== ACO2, Aconitate hydratase, mitochondrial, Ovis aries ==

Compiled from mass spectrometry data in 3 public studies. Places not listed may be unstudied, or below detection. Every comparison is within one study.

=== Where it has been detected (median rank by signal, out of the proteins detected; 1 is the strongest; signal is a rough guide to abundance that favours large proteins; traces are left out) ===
  sperm | #110 of 580 (1 study)
  lymphatic muscle cells | #240 of 770 (1 study)
  liver | #910 of 3400 (1 study)